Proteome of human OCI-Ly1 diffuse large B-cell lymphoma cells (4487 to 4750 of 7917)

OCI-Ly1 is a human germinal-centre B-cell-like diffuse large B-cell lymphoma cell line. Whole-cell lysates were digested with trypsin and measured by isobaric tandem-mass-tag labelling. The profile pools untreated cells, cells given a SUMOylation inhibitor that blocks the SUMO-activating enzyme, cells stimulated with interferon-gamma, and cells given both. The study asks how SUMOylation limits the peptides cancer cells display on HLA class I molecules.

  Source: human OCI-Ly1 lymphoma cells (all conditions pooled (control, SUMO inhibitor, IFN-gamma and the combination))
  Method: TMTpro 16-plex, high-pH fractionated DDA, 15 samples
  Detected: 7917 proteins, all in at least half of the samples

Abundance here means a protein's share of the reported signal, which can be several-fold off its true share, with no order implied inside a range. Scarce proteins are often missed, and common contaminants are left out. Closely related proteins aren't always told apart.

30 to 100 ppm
gene	protein_name
ABL2	Tyrosine-protein kinase ABL2
ABT1	Activator of basal transcription 1
ACAD8	Isobutyryl-CoA dehydrogenase, mitochondrial
ACOT13	Acyl-coenzyme A thioesterase 13
ADPGK	ADP-dependent glucokinase
AGA	N(4)-(beta-N-acetylglucosaminyl)-L-asparaginase
AGPAT5	1-acyl-sn-glycerol-3-phosphate acyltransferase epsilon
AK4	Adenylate kinase 4, mitochondrial
ALG11	GDP-Man:Man(3)GlcNAc(2)-PP-Dol alpha-1,2-mannosyltransferase
ALG2	Alpha-1,3/1,6-mannosyltransferase ALG2
AMBRA1	Activating molecule in BECN1-regulated autophagy protein 1
ANKRD52	Serine/threonine-protein phosphatase 6 regulatory ankyrin repeat subunit C
AP5M1	AP-5 complex subunit mu-1
APEX2	DNA-(apurinic or apyrimidinic site) endonuclease 2
APOL6	Apolipoprotein L6
ARFIP2	Arfaptin-2
ARHGAP27	Rho GTPase-activating protein 27
ARHGEF12	Rho guanine nucleotide exchange factor 12
ARMC1	Armadillo repeat-containing protein 1
ARPP21	cAMP-regulated phosphoprotein 21
ASAP1	Arf-GAP with SH3 domain, ANK repeat and PH domain-containing protein 1
ASF1B	Histone chaperone ASF1B
ATG13	Autophagy-related protein 13
AVEN	Cell death regulator Aven
BID	BH3-interacting domain death agonist
BIN3	Bridging integrator 3
BLOC1S2	Biogenesis of lysosome-related organelles complex 1 subunit 2
BLOC1S5	Biogenesis of lysosome-related organelles complex 1 subunit 5
BLTP2	Bridge-like lipid transfer protein family member 2
BLVRA	Biliverdin reductase A
BMP2K	BMP-2-inducible protein kinase
BORCS5	BLOC-1-related complex subunit 5
BRAF	Serine/threonine-protein kinase B-raf
BRWD3	Bromodomain and WD repeat-containing protein 3
C12orf57	Protein C10
C15orf40	UPF0235 protein C15orf40
C19orf47	Uncharacterized protein C19orf47
C7orf25	UPF0415 protein C7orf25
CAMKK2	Calcium/calmodulin-dependent protein kinase kinase 2
CASP9	Caspase-9
CBX1	Chromobox protein homolog 1
CD46	Membrane cofactor protein
CD79A	B-cell antigen receptor complex-associated protein alpha chain
CENPQ	Centromere protein Q
CEP85	Centrosomal protein of 85 kDa
CERS4	Ceramide synthase 4
CFAP97	Cilia- and flagella-associated protein 97
CHAC2	Glutathione-specific gamma-glutamylcyclotransferase 2
CHD9	Chromodomain-helicase-DNA-binding protein 9
CHKB	Choline/ethanolamine kinase
CKS1B	Cyclin-dependent kinases regulatory subunit 1
CNPY2	Protein canopy homolog 2
CNPY4	Protein canopy homolog 4
COMMD10	COMM domain-containing protein 10
COPZ1	Coatomer subunit zeta-1
COQ3	Ubiquinone biosynthesis O-methyltransferase, mitochondrial
CREBBP	CREB-binding protein
CSNK1D	Casein kinase I isoform delta
CYB5R4	Cytochrome b5 reductase 4
DAXX	Death domain-associated protein 6
DCAF8	DDB1- and CUL4-associated factor 8
DCTN3	Dynactin subunit 3
DDRGK1	DDRGK domain-containing protein 1
DDX49	Probable ATP-dependent RNA helicase DDX49
DENND10/DENND10P1	DENN domain-containing protein 10
DENND6A	Protein DENND6A
DGKH	Diacylglycerol kinase eta
DIS3L	DIS3-like exonuclease 1
DOP1A	Protein DOP1A
DUSP11	RNA/RNP complex-1-interacting phosphatase
EEPD1	Endonuclease/exonuclease/phosphatase family domain-containing protein 1
EIF2AK3	Eukaryotic translation initiation factor 2-alpha kinase 3
EIPR1	EARP and GARP complex-interacting protein 1
ENDOG	Endonuclease G, mitochondrial
ERCC6	DNA excision repair protein ERCC-6
ERGIC2	Endoplasmic reticulum-Golgi intermediate compartment protein 2
FAM210A	Protein FAM210A
FASTKD1	FAST kinase domain-containing protein 1, mitochondrial
FBXO4	F-box only protein 4
FCRL3	Fc receptor-like protein 3
FGD2	FYVE, RhoGEF and PH domain-containing protein 2
FLCN	Folliculin
FLYWCH1	FLYWCH-type zinc finger-containing protein 1
GAB1	GRB2-associated-binding protein 1
GCAT	2-amino-3-ketobutyrate coenzyme A ligase, mitochondrial
GCHFR	GTP cyclohydrolase 1 feedback regulatory protein
GLRX5	Glutaredoxin-related protein 5, mitochondrial
GMPPB	Mannose-1-phosphate guanylyltransferase catalytic subunit beta
GNPTAB	N-acetylglucosamine-1-phosphotransferase subunits alpha/beta
GOLGA7	Golgin subfamily A member 7
GPAA1	GPI-anchor transamidase component GPAA1
GPRIN3	G protein-regulated inducer of neurite outgrowth 3
GPX7	Glutathione peroxidase 7
GTF2H4	General transcription factor IIH subunit 4
HACD3	Very-long-chain (3R)-3-hydroxyacyl-CoA dehydratase 3
HAUS8	HAUS augmin-like complex subunit 8
HDHD3	Haloacid dehalogenase-like hydrolase domain-containing protein 3
HEATR5A	HEAT repeat-containing protein 5A
HECA	Headcase protein homolog
HMG20A	High mobility group protein 20A
HMOX1	Heme oxygenase 1
IBA57	Iron-sulfur cluster assembly factor IBA57, mitochondrial
IBTK	Inhibitor of Bruton tyrosine kinase
ICOSLG	ICOS ligand
IFIT2	Interferon-induced protein with tetratricopeptide repeats 2
IFNGR1	Interferon gamma receptor 1
IGHD	Immunoglobulin heavy constant delta
IGSF8	Immunoglobulin superfamily member 8
IL21R	Interleukin-21 receptor
IMP3	U3 small nucleolar ribonucleoprotein protein IMP3
ING3	Inhibitor of growth protein 3
INIP	SOSS complex subunit C
INO80B	INO80 complex subunit B
IQGAP2	Ras GTPase-activating-like protein IQGAP2
IRF2BP2	Interferon regulatory factor 2-binding protein 2
IRF3	Interferon regulatory factor 3
KAT2A	Histone acetyltransferase KAT2A
KBTBD4	Kelch repeat and BTB domain-containing protein 4
KCNAB2	Voltage-gated potassium channel subunit beta-2
KCNQ5	Potassium voltage-gated channel subfamily KQT member 5
KIF1C	Kinesin-like protein KIF1C
KLHL12	Kelch-like protein 12
LACTB2	Endoribonuclease LACTB2
LAMC1	Laminin subunit gamma-1
LCMT2	tRNA wybutosine-synthesizing protein 4
LIAS	Lipoyl synthase, mitochondrial
LIPE	Hormone-sensitive lipase
LLPH	Protein LLP homolog
LMF2	Lipase maturation factor 2
LPCAT3	Lysophospholipid acyltransferase 5
LSM1	U6 snRNA-associated Sm-like protein LSm1
LYSMD2	LysM and putative peptidoglycan-binding domain-containing protein 2
MAK16	Protein MAK16 homolog
MAP1LC3B/MAP1LC3B2/MAP1LC3A	Microtubule-associated protein 1 light chain 3 beta
MAPKBP1	Mitogen-activated protein kinase-binding protein 1
MCM10	Protein MCM10 homolog
MCUB	Calcium uniporter regulatory subunit MCUb, mitochondrial
MEAF6	Chromatin modification-related protein MEAF6
METTL26	Methyltransferase-like 26
METTL9	Protein-L-histidine N-pros-methyltransferase
MFSD10	Major facilitator superfamily domain-containing protein 10
MNT	Max-binding protein MNT
MRPL21	Large ribosomal subunit protein bL21m
MRPL30	Large ribosomal subunit protein uL30m
MRPS11	Small ribosomal subunit protein uS11m
MRPS17	Small ribosomal subunit protein uS17m
MRPS18B	Small ribosomal subunit protein mS40
MRPS21	Small ribosomal subunit protein bS21m
MTFMT	Methionyl-tRNA formyltransferase, mitochondrial
MTFP1	Mitochondrial fission process protein 1
MTMR14	Phosphatidylinositol-3,5-bisphosphate 3-phosphatase MTMR14
MTMR6	Phosphatidylinositol-3,5-bisphosphate 3-phosphatase MTMR6
MTX2	Metaxin-2
NFYA	Nuclear transcription factor Y subunit alpha
NFYC	Nuclear transcription factor Y subunit gamma
NGDN	Neuroguidin
NPEPL1	Probable aminopeptidase NPEPL1
NPRL3	GATOR1 complex protein NPRL3
NRBF2	Nuclear receptor-binding factor 2
NSMCE1	Non-structural maintenance of chromosomes element 1 homolog
NXT1/NXT2	NTF2-related export protein 1
OSBPL2	Oxysterol-binding protein-related protein 2
PAPOLG	Poly(A) polymerase gamma
PARL	Presenilin-associated rhomboid-like protein, mitochondrial
PDK3	[Pyruvate dehydrogenase (acetyl-transferring)] kinase isozyme 3, mitochondrial
PEX13	Peroxisomal membrane protein PEX13
PEX6	Peroxisomal ATPase PEX6
PHF10	PHD finger protein 10
PIGO	GPI ethanolamine phosphate transferase 3, catalytic subunit
PLEKHM2	Pleckstrin homology domain-containing family M member 2
PLIN2	Perilipin-2
PNISR	Arginine/serine-rich protein PNISR
PNPO	Pyridoxine-5'-phosphate oxidase
POGK	Pogo transposable element with KRAB domain
POLE4	DNA polymerase epsilon subunit 4
POLK	DNA polymerase kappa
POLR2H	DNA-directed RNA polymerases I, II, and III subunit RPABC3
PPOX	Protoporphyrinogen oxidase
PPP1CC	Serine/threonine-protein phosphatase PP1-gamma catalytic subunit
PPP4C	Serine/threonine-protein phosphatase 4 catalytic subunit
PRDX4	Peroxiredoxin-4
PREB	Guanine nucleotide-exchange factor SEC12
PRMT9	Protein arginine N-methyltransferase 9
PRR11	Proline-rich protein 11
PRXL2A	Peroxiredoxin-like 2A
PSMC3IP	Homologous-pairing protein 2 homolog
PYM1	Partner of Y14 and mago
RAB5B	Ras-related protein Rab-5B
RAB9A	Ras-related protein Rab-9A
RAD51AP1	RAD51-associated protein 1
RAP2B	Ras-related protein Rap-2b
RBCK1	RanBP-type and C3HC4-type zinc finger-containing protein 1
REEP3	Receptor expression-enhancing protein 3
RESF1	Retroelement silencing factor 1
REXO1	RNA exonuclease 1 homolog
RHOT2	Mitochondrial Rho GTPase 2
RIOX1	Ribosomal oxygenase 1
RNF126	E3 ubiquitin-protein ligase RNF126
RNF25	E3 ubiquitin-protein ligase RNF25
RPAP2	Putative RNA polymerase II subunit B1 CTD phosphatase RPAP2
RPL26	Large ribosomal subunit protein uL24
RPL37A	Large ribosomal subunit protein eL43
RPP30	Ribonuclease P protein subunit p30
RPS15A	Small ribosomal subunit protein uS8
SCARB1	Scavenger receptor class B member 1
SCO1	Protein SCO1 homolog, mitochondrial
SCYL3	Protein-associating with the carboxyl-terminal domain of ezrin
SDF2	Stromal cell-derived factor 2
SENP3	Sentrin-specific protease 3
SEPHS2	Selenide, water dikinase 2
SFN	14-3-3 protein sigma
SGTB	Small glutamine-rich tetratricopeptide repeat-containing protein beta
SHPRH	E3 ubiquitin-protein ligase SHPRH
SIKE1	Suppressor of IKBKE 1
SLBP	Histone RNA hairpin-binding protein
SLC29A1	Equilibrative nucleoside transporter 1
SLX9	Ribosome biogenesis protein SLX9 homolog
SMAP	Small acidic protein
SNAPC4	snRNA-activating protein complex subunit 4
SP3	Transcription factor Sp3
SP4	Transcription factor Sp4
STK17A	Serine/threonine-protein kinase 17A
STX2	Syntaxin-2
STX4	Syntaxin-4
STXBP4	Syntaxin-binding protein 4
SUPT4H1	Transcription elongation factor SPT4
SYF2	Pre-mRNA-splicing factor SYF2
TAF6L	TAF6-like RNA polymerase II p300/CBP-associated factor-associated factor 65 kDa subunit 6L
TCAF2	TRPM8 channel-associated factor 2
TCF25	Ribosome quality control complex subunit TCF25
TEX30	Testis-expressed protein 30
TGFBR1	TGF-beta receptor type-1
THTPA	Thiamine-triphosphatase
TIFA	TRAF-interacting protein with FHA domain-containing protein A
TMEM109	Voltage-gated monoatomic cation channel TMEM109
TMEM161A	Transmembrane protein 161A
TMEM192	Transmembrane protein 192
TNK2	Activated CDC42 kinase 1
TOR1AIP2	Torsin-1A-interacting protein 2
TOR1B	Torsin-1B
TPD52	Tumor protein D52
TPP1	Tripeptidyl-peptidase 1
TRAPPC14	Trafficking protein particle complex subunit 14
TRIM34	E3 ubiquitin-protein ligase TRIM34
TRMT112	Multifunctional methyltransferase subunit TRM112-like protein
TSEN54	tRNA-splicing endonuclease subunit Sen54
TTF1	Transcription termination factor 1
TXNIP	Thioredoxin-interacting protein
UBE2E1	Ubiquitin-conjugating enzyme E2 E1
UBP1	Upstream-binding protein 1
UIMC1	BRCA1-A complex subunit RAP80
UTP23	rRNA-processing protein UTP23 homolog
VPS13D	Intermembrane lipid transfer protein VPS13D
WBP4	WW domain-binding protein 4
WDR59	GATOR2 complex protein WDR59
WWC3	Protein WWC3
XPNPEP3	Xaa-Pro aminopeptidase 3
YIPF3	Protein YIPF3
YY2	Transcription factor YY2
ZCCHC7	Zinc finger CCHC domain-containing protein 7
ZER1	Protein zer-1 homolog
ZFPL1	Zinc finger protein-like 1
ZNF384	Zinc finger protein 384
ZNF574	Zinc finger protein 574